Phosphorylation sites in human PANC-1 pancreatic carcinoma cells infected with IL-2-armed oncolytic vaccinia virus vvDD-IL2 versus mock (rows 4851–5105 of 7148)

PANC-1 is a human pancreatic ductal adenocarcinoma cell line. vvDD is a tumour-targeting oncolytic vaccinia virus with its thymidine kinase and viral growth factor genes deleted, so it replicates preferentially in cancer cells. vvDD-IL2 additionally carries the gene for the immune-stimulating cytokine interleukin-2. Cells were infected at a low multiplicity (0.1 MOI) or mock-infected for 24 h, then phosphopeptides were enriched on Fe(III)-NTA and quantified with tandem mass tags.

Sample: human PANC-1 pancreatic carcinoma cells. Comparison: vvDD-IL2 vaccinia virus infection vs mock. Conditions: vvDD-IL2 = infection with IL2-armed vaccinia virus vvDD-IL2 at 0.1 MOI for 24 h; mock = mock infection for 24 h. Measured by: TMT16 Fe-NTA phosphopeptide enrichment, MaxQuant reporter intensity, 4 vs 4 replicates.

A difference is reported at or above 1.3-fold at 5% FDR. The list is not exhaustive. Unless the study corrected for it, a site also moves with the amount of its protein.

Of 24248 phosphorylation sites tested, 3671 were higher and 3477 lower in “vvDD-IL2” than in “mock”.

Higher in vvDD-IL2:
gene,residue,protein id,description,matched species,factor,replicates agreeing
CCDC86,S217,Q9H6F5,Coiled-coil domain-containing protein 86,Homo sapiens,1.5-fold,4/4
OPG066,S228,P21603,DNA-directed RNA polymerase 30 kDa polypeptide,Vaccinia virus,1.5-fold,4/4
HIP1,S1025,O00291,Huntingtin-interacting protein 1,Homo sapiens,1.5-fold,4/4
PDE10A,S1043,Q9Y233,"cAMP and cAMP-inhibited cGMP 3',5'-cyclic phosphodiesterase 10A",Homo sapiens,1.5-fold,4/4
MED13L,T763,Q71F56,Mediator of RNA polymerase II transcription subunit 13-like,Homo sapiens,1.5-fold,4/4
AHNAK,S856,Q09666,Neuroblast differentiation-associated protein AHNAK,Homo sapiens,1.5-fold,4/4
SYNM,S389,O15061,Synemin,Homo sapiens,1.5-fold,4/4
KTN1,S312,Q86UP2,Kinectin,Homo sapiens,1.5-fold,4/4
USP36,S18,Q9P275,Ubiquitin carboxyl-terminal hydrolase 36,Homo sapiens,1.5-fold,4/4
KIAA1671,S223,Q9BY89,Uncharacterized protein KIAA1671,Homo sapiens,1.5-fold,4/4
YTHDF1,S348,Q9BYJ9,YTH domain-containing family protein 1,Homo sapiens,1.5-fold,4/4
ZFR,S1054,Q96KR1,Zinc finger RNA-binding protein,Homo sapiens,1.5-fold,4/4
SAFB,S504,Q15424,Scaffold attachment factor B1,Homo sapiens,1.5-fold,4/4
EIF3F,S266,O00303,Eukaryotic translation initiation factor 3 subunit F,Homo sapiens,1.5-fold,4/4
TLK2,S73,Q86UE8,Serine/threonine-protein kinase tousled-like 2,Homo sapiens,1.5-fold,4/4
SYTL2,S325,Q9HCH5,Synaptotagmin-like protein 2,Homo sapiens,1.5-fold,4/4
YTHDC1,S164,Q96MU7,YTH domain-containing protein 1,Homo sapiens,1.5-fold,4/4
SAFB2,S109,Q14151,Scaffold attachment factor B2,Homo sapiens,1.5-fold,4/4
SQSTM1,S343,Q13501,Sequestosome-1,Homo sapiens,1.5-fold,4/4
GLYR1,S113,Q49A26,Cytokine-like nuclear factor N-PAC,Homo sapiens,1.5-fold,4/4
SNTB2,S222,Q13425,Beta-2-syntrophin,Homo sapiens,1.5-fold,4/4
HDAC2,S471,Q92769,Histone deacetylase 2,Homo sapiens,1.5-fold,4/4
PPIG,S696,Q13427,Peptidyl-prolyl cis-trans isomerase G,Homo sapiens,1.5-fold,4/4
PTPN13,T1193,Q12923,Tyrosine-protein phosphatase non-receptor type 13,Homo sapiens,1.5-fold,4/4
CIC,S2311,Q96RK0,Protein capicua homolog,Homo sapiens,1.5-fold,4/4
ACIN1,S208,Q9UKV3,Apoptotic chromatin condensation inducer in the nucleus,Homo sapiens,1.5-fold,4/4
RAB11FIP1,S280,Q6WKZ4,Rab11 family-interacting protein 1,Homo sapiens,1.5-fold,4/4
PNISR,S597,Q8TF01,Arginine/serine-rich protein PNISR,Homo sapiens,1.5-fold,4/4
NCL,T301,P19338,Nucleolin,Homo sapiens,1.5-fold,4/4
PCM1,S1536,Q15154,Pericentriolar material 1 protein,Homo sapiens,1.5-fold,4/4
NUP35,S259,Q8NFH5,Nucleoporin NUP35,Homo sapiens,1.5-fold,4/4
ZC3H13,S1240,Q5T200,Zinc finger CCCH domain-containing protein 13,Homo sapiens,1.5-fold,4/4
PHF23,S9,Q9BUL5,PHD finger protein 23,Homo sapiens,1.5-fold,4/4
CDK12,S343,Q9NYV4,Cyclin-dependent kinase 12,Homo sapiens,1.5-fold,4/4
PRKD1,S237,Q15139,Serine/threonine-protein kinase D1,Homo sapiens,1.5-fold,4/4
LARP7,S254,Q4G0J3,La-related protein 7,Homo sapiens,1.5-fold,4/4
RIF1,S1184,Q5UIP0,Telomere-associated protein RIF1,Homo sapiens,1.5-fold,4/4
SOS1,S1161,Q07889,Son of sevenless homolog 1,Homo sapiens,1.5-fold,4/4
HNRNPCL1,S286,O60812,Heterogeneous nuclear ribonucleoprotein C-like 1,Homo sapiens,1.5-fold,4/4
PTMS,S13,P20962,Parathymosin,Homo sapiens,1.5-fold,4/4
CASP8AP2,S1161,Q9UKL3,CASP8-associated protein 2,Homo sapiens,1.5-fold,4/4
RFX5,S347,P48382,DNA-binding protein RFX5,Homo sapiens,1.5-fold,4/4
GTF2I,S231,P78347,General transcription factor II-I,Homo sapiens,1.5-fold,4/4
CADM2,Y171,Q8N3J6,Cell adhesion molecule 2,Homo sapiens,1.5-fold,4/4
MPHOSPH8,T401,Q99549,M-phase phosphoprotein 8,Homo sapiens,1.5-fold,4/4
SPAG9,S109,O60271,C-Jun-amino-terminal kinase-interacting protein 4,Homo sapiens,1.5-fold,4/4
SRRM2,S2675,Q9UQ35,Serine/arginine repetitive matrix protein 2,Homo sapiens,1.5-fold,4/4
TMEM237,S5,Q96Q45,Transmembrane protein 237,Homo sapiens,1.5-fold,4/4
TAF3,S317 and/or S320,Q5VWG9,Transcription initiation factor TFIID subunit 3,Homo sapiens,1.5-fold,4/4
UFD1,S229,Q92890,Ubiquitin recognition factor in ER-associated degradation protein 1,Homo sapiens,1.5-fold,4/4
TMEM87B,S505,Q96K49,Transmembrane protein 87B,Homo sapiens,1.5-fold,4/4
TRA2A,S236,Q13595,Transformer-2 protein homolog alpha,Homo sapiens,1.5-fold,4/4
CIRBP,S132,Q14011,Cold-inducible RNA-binding protein,Homo sapiens,1.5-fold,4/4
VIM,T63,P08670,Vimentin,Homo sapiens,1.5-fold,4/4
DLGAP5,S774,Q15398,Disks large-associated protein 5,Homo sapiens,1.5-fold,4/4
MTMR6,S611,Q9Y217,"Phosphatidylinositol-3,5-bisphosphate 3-phosphatase MTMR6",Homo sapiens,1.5-fold,4/4
YTHDC1,S676,Q96MU7,YTH domain-containing protein 1,Homo sapiens,1.5-fold,4/4
ITPRID2,S316,P28290,Protein ITPRID2,Homo sapiens,1.5-fold,4/4
SETD1A,S1169,O15047,Histone-lysine N-methyltransferase SETD1A,Homo sapiens,1.5-fold,4/4
GORASP2,S451,Q9H8Y8,Golgi reassembly-stacking protein 2,Homo sapiens,1.5-fold,4/4
SRRM2,S536,Q9UQ35,Serine/arginine repetitive matrix protein 2,Homo sapiens,1.5-fold,4/4
AHNAK,S5720,Q09666,Neuroblast differentiation-associated protein AHNAK,Homo sapiens,1.5-fold,4/4
HMGN2,T77,P05204,Non-histone chromosomal protein HMG-17,Homo sapiens,1.5-fold,4/4
IWS1,S554,Q96ST2,Protein IWS1 homolog,Homo sapiens,1.5-fold,4/4
PPIG,S716,Q13427,Peptidyl-prolyl cis-trans isomerase G,Homo sapiens,1.5-fold,4/4
SRRM2,S534,Q9UQ35,Serine/arginine repetitive matrix protein 2,Homo sapiens,1.5-fold,4/4
CD276,S525,Q5ZPR3,CD276 antigen,Homo sapiens,1.5-fold,4/4
CUX1,S1348,P39880-3,Homeobox protein cut-like 1,Homo sapiens,1.5-fold,4/4
TP53BP1,S78,Q12888,TP53-binding protein 1,Homo sapiens,1.5-fold,4/4
OPG054,S8,Q89121,Serine/threonine-protein kinase 2,Vaccinia virus,1.5-fold,4/4
UBR4,S1733,Q5T4S7,E3 ubiquitin-protein ligase UBR4,Homo sapiens,1.5-fold,4/4
OSBPL5,S325 and/or S327 and/or S330,Q9H0X9,Oxysterol-binding protein-related protein 5,Homo sapiens,1.5-fold,4/4
PHF2,S625,O75151,Lysine-specific demethylase PHF2,Homo sapiens,1.5-fold,4/4
AKAP12,S612,Q02952,A-kinase anchor protein 12,Homo sapiens,1.5-fold,4/4
CIC,S1648,Q96RK0,Protein capicua homolog,Homo sapiens,1.5-fold,4/4
CORO7,S915,P57737,Coronin-7,Homo sapiens,1.5-fold,4/4
EIF2S2,S39,P20042,Eukaryotic translation initiation factor 2 subunit 2,Homo sapiens,1.5-fold,4/4
ATF2,S136,P15336,Cyclic AMP-dependent transcription factor ATF-2,Homo sapiens,1.5-fold,4/4
RBMXL1,S351,Q96E39,"RNA binding motif protein, X-linked-like-1",Homo sapiens,1.5-fold,4/4
CENPF,S834,P49454,Centromere protein F,Homo sapiens,1.5-fold,4/4
RBM14,S618,Q96PK6,RNA-binding protein 14,Homo sapiens,1.5-fold,4/4
RALY,S176,Q9UKM9,RNA-binding protein Raly,Homo sapiens,1.5-fold,4/4
CCM2,S393,Q9BSQ5,Cerebral cavernous malformations 2 protein,Homo sapiens,1.5-fold,4/4
ARHGAP29,S521,Q52LW3,Rho GTPase-activating protein 29,Homo sapiens,1.5-fold,4/4
SF3B2,S343,Q13435,Splicing factor 3B subunit 2,Homo sapiens,1.5-fold,4/4
BDP1,S426,A6H8Y1,Transcription factor TFIIIB component B'' homolog,Homo sapiens,1.5-fold,4/4
LSM14A,S347,Q8ND56,Protein LSM14 homolog A,Homo sapiens,1.5-fold,4/4
NAB2,S171,Q15742,NGFI-A-binding protein 2,Homo sapiens,1.5-fold,4/4
KTN1,S590,Q86UP2,Kinectin,Homo sapiens,1.5-fold,4/4
AHNAK,S1170,Q09666,Neuroblast differentiation-associated protein AHNAK,Homo sapiens,1.5-fold,4/4
AHNAK,S177,Q09666,Neuroblast differentiation-associated protein AHNAK,Homo sapiens,1.5-fold,4/4
PCIF1,S140,Q9H4Z3,mRNA (2'-O-methyladenosine-N(6)-)-methyltransferase,Homo sapiens,1.5-fold,4/4
THRAP3,T918,Q9Y2W1,Thyroid hormone receptor-associated protein 3,Homo sapiens,1.5-fold,4/4
LMO7,S895,Q8WWI1,LIM domain only protein 7,Homo sapiens,1.5-fold,4/4
LIMS1,T321,P48059,LIM and senescent cell antigen-like-containing domain protein 1,Homo sapiens,1.5-fold,4/4
SRPRA,S142,P08240,Signal recognition particle receptor subunit alpha,Homo sapiens,1.5-fold,4/4
WDR62,S974,O43379,WD repeat-containing protein 62,Homo sapiens,1.5-fold,4/4
NUP98,S673,P52948,Nuclear pore complex protein Nup98-Nup96,Homo sapiens,1.5-fold,4/4
SEC23IP,S930,Q9Y6Y8,SEC23-interacting protein,Homo sapiens,1.5-fold,4/4
DNM1L,S529,O00429,Dynamin-1-like protein,Homo sapiens,1.5-fold,4/4
WASHC2A,S288,Q641Q2,WASH complex subunit 2A,Homo sapiens,1.5-fold,4/4
SRRM2,S1793,Q9UQ35,Serine/arginine repetitive matrix protein 2,Homo sapiens,1.5-fold,4/4
EFL1,S922,Q7Z2Z2,Elongation factor-like GTPase 1,Homo sapiens,1.5-fold,4/4
SRSF7,S123,Q16629,Serine/arginine-rich splicing factor 7,Homo sapiens,1.5-fold,4/4
TACC1,S44,O75410,Transforming acidic coiled-coil-containing protein 1,Homo sapiens,1.5-fold,4/4
CAPRIN1,S39,Q14444,Caprin-1,Homo sapiens,1.5-fold,4/4
MARCKS,S101,P29966,Myristoylated alanine-rich C-kinase substrate,Homo sapiens,1.5-fold,4/4
METTL16,S455,Q86W50,RNA N(6)-adenosine-methyltransferase METTL16,Homo sapiens,1.5-fold,4/4
SRRM2,S2044,Q9UQ35,Serine/arginine repetitive matrix protein 2,Homo sapiens,1.5-fold,4/4
TNPO1,S339,Q92973,Transportin-1,Homo sapiens,1.5-fold,4/4
DHX16,S96,O60231,Pre-mRNA-splicing factor ATP-dependent RNA helicase DHX16,Homo sapiens,1.5-fold,4/4
ZNF264,S155,O43296,Zinc finger protein 264,Homo sapiens,1.5-fold,4/4
CDK12,S476,Q9NYV4,Cyclin-dependent kinase 12,Homo sapiens,1.5-fold,4/4
SFPQ,S598,P23246,"Splicing factor, proline- and glutamine-rich",Homo sapiens,1.5-fold,4/4
EPS15,S814,P42566,Epidermal growth factor receptor substrate 15,Homo sapiens,1.5-fold,4/4
NFIX,S265,Q14938,Nuclear factor 1 X-type,Homo sapiens,1.5-fold,4/4
MAP2K4,S90,P45985,Dual specificity mitogen-activated protein kinase kinase 4,Homo sapiens,1.5-fold,4/4
TBC1D10A,S421,Q9BXI6,TBC1 domain family member 10A,Homo sapiens,1.5-fold,4/4
CHEK1,S280,O14757,Serine/threonine-protein kinase Chk1,Homo sapiens,1.5-fold,4/4
TAF9B,S153 and/or T157,Q9HBM6,Transcription initiation factor TFIID subunit 9B,Homo sapiens,1.5-fold,4/4
TRIM28,S43,Q13263,Transcription intermediary factor 1-beta,Homo sapiens,1.5-fold,4/4
ASXL2,S571,Q76L83,Putative Polycomb group protein ASXL2,Homo sapiens,1.5-fold,4/4
TOR1AIP1,S245,Q5JTV8,Torsin-1A-interacting protein 1,Homo sapiens,1.5-fold,4/4
ZFP91,S82,Q96JP5,E3 ubiquitin-protein ligase ZFP91,Homo sapiens,1.5-fold,4/4
STXBP5,S905,Q5T5C0,Syntaxin-binding protein 5,Homo sapiens,1.5-fold,4/4
APMAP,S2,Q9HDC9,Adipocyte plasma membrane-associated protein,Homo sapiens,1.5-fold,4/4
GCOM1,S658,H8Y6P7,DNA-directed RNA polymerase II subunit GRINL1A,Homo sapiens,1.5-fold,4/4
SH3BP4,S246,Q9P0V3,SH3 domain-binding protein 4,Homo sapiens,1.5-fold,4/4

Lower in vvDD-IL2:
symbol,residue,accession,description,factor,replicates agreeing
RBM25,T731,P49756,RNA-binding protein 25,1.4-fold,4/4
HCFC1,S2020,P51610,Host cell factor 1,1.4-fold,4/4
MAP1A,S1600,P78559,Microtubule-associated protein 1A,1.4-fold,4/4
PEX19,S147,P40855,Peroxisomal biogenesis factor 19,1.4-fold,4/4
SETD1A,T1185,O15047,Histone-lysine N-methyltransferase SETD1A,1.4-fold,4/4
R3HDM1,S973,Q15032,R3H domain-containing protein 1,1.4-fold,4/4
CEP170,S971,Q5SW79,Centrosomal protein of 170 kDa,1.4-fold,4/4
SRRM2,S1648,Q9UQ35,Serine/arginine repetitive matrix protein 2,1.4-fold,4/4
AGFG1,S167,P52594,Arf-GAP domain and FG repeat-containing protein 1,1.4-fold,4/4
IWS1,S348 and/or S351,Q96ST2,Protein IWS1 homolog,1.4-fold,4/4
BZW1,S413,Q7L1Q6,eIF5-mimic protein 2,1.4-fold,4/4
SSH1,S971,Q8WYL5,Protein phosphatase Slingshot homolog 1,1.4-fold,4/4
ADAM17,S786,P78536,Disintegrin and metalloproteinase domain-containing protein 17,1.4-fold,4/4
SCAF11,S1127,Q99590,Protein SCAF11,1.4-fold,4/4
SCRIB,S1348,A0A0G2JPP5,Protein scribble homolog,1.4-fold,4/4
MYH10,T1960,P35580,Myosin-10,1.4-fold,4/4
RIF1,S782,Q5UIP0,Telomere-associated protein RIF1,1.4-fold,4/4
MARCKS,S46,P29966,Myristoylated alanine-rich C-kinase substrate,1.4-fold,4/4
RNPEP,S528,Q9H4A4,Aminopeptidase B,1.4-fold,4/4
CLTC,T394,Q00610,Clathrin heavy chain,1.4-fold,4/4
RAB34,S13,A0A1C7CYW6,"Ras-related protein Rab-34, isoform NARR",1.4-fold,4/4
CKAP2,S602,Q8WWK9,Cytoskeleton-associated protein 2,1.4-fold,4/4
TP53BP1,T1648,Q12888,TP53-binding protein 1,1.4-fold,4/4
ASXL2,S524,Q76L83,Putative Polycomb group protein ASXL2,1.4-fold,4/4
CDCA3,T76,Q99618,Cell division cycle-associated protein 3,1.4-fold,4/4
WARS1,S467,P23381,"Tryptophan--tRNA ligase, cytoplasmic",1.4-fold,4/4
PRKDC,S687,P78527,DNA-dependent protein kinase catalytic subunit,1.4-fold,4/4
ARHGEF16,S230,Q5VV41,Rho guanine nucleotide exchange factor 16,1.4-fold,4/4
DDX39A,T26,O00148,ATP-dependent RNA helicase DDX39A,1.4-fold,4/4
GRAMD1A,S285,Q96CP6,GRAM domain-containing protein 1A,1.4-fold,4/4
KNL1,T539,Q8NG31,Outer kinetochore KNL1 complex subunit KNL1,1.4-fold,4/4
EHBP1,S436,Q8NDI1,EH domain-binding protein 1,1.4-fold,4/4
CAMSAP2,S599,Q08AD1,Calmodulin-regulated spectrin-associated protein 2,1.4-fold,4/4
TSHZ3,S584,Q63HK5,Teashirt homolog 3,1.4-fold,4/4
SLX4,S1453,Q8IY92,Structure-specific endonuclease subunit SLX4,1.4-fold,4/4
FRYL,T1959,O94915,Protein furry homolog-like,1.4-fold,4/4
CDAN1,T71,Q8IWY9,Codanin-1,1.4-fold,4/4
SAMD4B,S172,Q5PRF9,Protein Smaug homolog 2,1.4-fold,4/4
WDR44,S162,Q5JSH3,WD repeat-containing protein 44,1.4-fold,4/4
KDM5B,S1384,Q9UGL1,Lysine-specific demethylase 5B,1.4-fold,4/4
ZFC3H1,S953,O60293,Zinc finger C3H1 domain-containing protein,1.4-fold,4/4
IRF2BP2,S71,Q7Z5L9,Interferon regulatory factor 2-binding protein 2,1.4-fold,4/4
MAP3K20,S633,Q9NYL2,Mitogen-activated protein kinase kinase kinase 20,1.4-fold,4/4
SLC12A7,S999,Q9Y666,Solute carrier family 12 member 7,1.4-fold,4/4
JMJD1C,S652,Q15652,Probable JmjC domain-containing histone demethylation protein 2C,1.4-fold,4/4
WDR75,S796,Q8IWA0,WD repeat-containing protein 75,1.4-fold,4/4
GSE1,S710,Q14687,Genetic suppressor element 1,1.4-fold,4/4
NFKBIE,S180,O00221,NF-kappa-B inhibitor epsilon,1.4-fold,4/4
KALRN,S1773,O60229,Kalirin,1.4-fold,4/4
CDCA5,S209,Q96FF9,Sororin,1.4-fold,4/4
TUSC1,S150,Q2TAM9,Tumor suppressor candidate gene 1 protein,1.4-fold,4/4
CEP250,S2322,Q9BV73,Centrosome-associated protein CEP250,1.4-fold,4/4
RBBP8,S10,Q99708,DNA endonuclease RBBP8,1.4-fold,4/4
TOPBP1,S805,Q92547,DNA topoisomerase 2-binding protein 1,1.4-fold,4/4
MAP7D1,S446,Q3KQU3,MAP7 domain-containing protein 1,1.4-fold,4/4
RECQL5,T839,O94762,ATP-dependent DNA helicase Q5,1.4-fold,4/4
AHNAK,S148,Q09666,Neuroblast differentiation-associated protein AHNAK,1.4-fold,4/4
KRT8,S2,P05787,"Keratin, type II cytoskeletal 8",1.4-fold,4/4
SON,S910,P18583,Protein SON,1.4-fold,4/4
BET1,S50,O15155,BET1 homolog,1.4-fold,4/4
HJURP,S557,Q8NCD3,Holliday junction recognition protein,1.4-fold,4/4
CEP57,S53,Q86XR8,Centrosomal protein of 57 kDa,1.4-fold,4/4
SRRM2,S1657,Q9UQ35,Serine/arginine repetitive matrix protein 2,1.4-fold,4/4
MTCL1,S1514,Q9Y4B5,Microtubule cross-linking factor 1,1.4-fold,4/4
MAD1L1,S669,Q9Y6D9,Mitotic spindle assembly checkpoint protein MAD1,1.4-fold,4/4
CCAR2,S124,Q8N163,Cell cycle and apoptosis regulator protein 2,1.4-fold,4/4
TRIP4,S142,Q15650,Activating signal cointegrator 1,1.4-fold,4/4
NACA,T1119,E9PAV3,"Nascent polypeptide-associated complex subunit alpha, muscle-specific form",1.4-fold,4/4
PABPC4,S315,Q13310,Polyadenylate-binding protein 4,1.4-fold,4/4
MPHOSPH8,T385,Q99549,M-phase phosphoprotein 8,1.4-fold,4/4
AP3B1,S276,O00203,AP-3 complex subunit beta-1,1.4-fold,4/4
F2RL1,S384,P55085,Proteinase-activated receptor 2,1.4-fold,4/4
PTK2,S29,Q05397,Focal adhesion kinase 1,1.4-fold,4/4
BAG3,T406,O95817,BAG family molecular chaperone regulator 3,1.4-fold,4/4
SLC29A1,S254,Q99808,Equilibrative nucleoside transporter 1,1.4-fold,4/4
TOP1,S97,P11387,DNA topoisomerase 1,1.4-fold,4/4
KMT2A,T3372,Q03164,Histone-lysine N-methyltransferase 2A,1.4-fold,4/4
AHNAK,S5731,Q09666,Neuroblast differentiation-associated protein AHNAK,1.4-fold,4/4
ACACA,S29,Q13085,Acetyl-CoA carboxylase 1,1.4-fold,4/4
WNK1,S31,Q9H4A3,Serine/threonine-protein kinase WNK1,1.4-fold,4/4
DMXL1,S1901,Q9Y485,DmX-like protein 1,1.4-fold,4/4
RBL1,S975,P28749,Retinoblastoma-like protein 1,1.4-fold,4/4
NCOA2,S699,Q15596,Nuclear receptor coactivator 2,1.4-fold,4/4
TRIM28,S258,Q13263,Transcription intermediary factor 1-beta,1.4-fold,4/4
POLR2A,S1850,P24928,DNA-directed RNA polymerase II subunit RPB1,1.4-fold,4/4
TJP2,S441,Q9UDY2,Tight junction protein 2,1.4-fold,4/4
LMNA,S18,P02545,Prelamin-A/C,1.4-fold,4/4
SEC16A,S29,O15027,Protein transport protein Sec16A,1.4-fold,4/4
ADCY9,S354 and/or S357,O60503,Adenylate cyclase type 9,1.4-fold,4/4
OSBPL8,S314,Q9BZF1,Oxysterol-binding protein-related protein 8,1.4-fold,4/4
CEP192,S2098,Q8TEP8,Centrosomal protein of 192 kDa,1.4-fold,4/4
PTPN1,S386,P18031,Tyrosine-protein phosphatase non-receptor type 1,1.4-fold,4/4
TASOR,S979,Q9UK61,Protein TASOR,1.4-fold,4/4
EBNA1BP2,S164,Q99848,Probable rRNA-processing protein EBP2,1.4-fold,4/4
FYCO1,S196,Q9BQS8,FYVE and coiled-coil domain-containing protein 1,1.4-fold,4/4
DENND1A,S592,Q8TEH3,DENN domain-containing protein 1A,1.4-fold,4/4
TSC2,S1420,P49815,Tuberin,1.4-fold,4/4
RAI1,S1550,Q7Z5J4,Retinoic acid-induced protein 1,1.4-fold,4/4
XRCC1,S266,P18887,DNA repair protein XRCC1,1.4-fold,4/4
IRX5,S185,P78411,Iroquois-class homeodomain protein IRX-5,1.4-fold,4/4
BCL9,T315,O00512,B-cell CLL/lymphoma 9 protein,1.4-fold,4/4
USP45,S450,Q70EL2,Ubiquitin carboxyl-terminal hydrolase,1.4-fold,4/4
GON4L,S1255,Q3T8J9,GON-4-like protein,1.4-fold,4/4
BCL9L,S954,Q86UU0,B-cell CLL/lymphoma 9-like protein,1.4-fold,4/4
TOPORS,S81,Q9NS56,E3 ubiquitin-protein ligase Topors,1.4-fold,4/4
GPRIN1,T120,Q7Z2K8,G protein-regulated inducer of neurite outgrowth 1,1.4-fold,4/4
PAK6,S560,Q9NQU5,Serine/threonine-protein kinase PAK 6,1.4-fold,4/4
ZRANB2,S295,O95218,Zinc finger Ran-binding domain-containing protein 2,1.4-fold,4/4
R3HDM2,S349,Q9Y2K5,R3H domain-containing protein 2,1.4-fold,4/4
LIMA1,S230,Q9UHB6,LIM domain and actin-binding protein 1,1.4-fold,4/4
UMPS,S214,P11172,Uridine 5'-monophosphate synthase,1.4-fold,4/4
PHF2,S681,O75151,Lysine-specific demethylase PHF2,1.4-fold,4/4
MKI67,S1142,P46013,Proliferation marker protein Ki-67,1.4-fold,4/4
ATRX,S1124,P46100,Transcriptional regulator ATRX,1.4-fold,4/4
AHNAK,S572,Q09666,Neuroblast differentiation-associated protein AHNAK,1.4-fold,4/4
MYL12A,S19,P19105,Myosin regulatory light chain 12A,1.4-fold,4/4
STK35,S147,Q8TDR2,Serine/threonine-protein kinase 35,1.4-fold,4/4
RABGEF1,S124,Q9UJ41,Rab5 GDP/GTP exchange factor,1.4-fold,4/4
MTCL1,S1706 and/or S1711,Q9Y4B5,Microtubule cross-linking factor 1,1.4-fold,4/4
EP400,T3154,Q96L91,E1A-binding protein p400,1.4-fold,4/4
EHD4,S459,Q9H223,EH domain-containing protein 4,1.4-fold,4/4
TTF1,S64,Q15361,Transcription termination factor 1,1.4-fold,4/4
SCRIB,S1566,A0A0G2JNZ2,Protein scribble homolog,1.4-fold,4/4
MAP1B,T1932,P46821,Microtubule-associated protein 1B,1.4-fold,4/4
MDC1,S1702,Q14676,Mediator of DNA damage checkpoint protein 1,1.4-fold,4/4
NEXN,S365,Q0ZGT2,Nexilin,1.4-fold,4/4
PHF2,S705,O75151,Lysine-specific demethylase PHF2,1.4-fold,4/4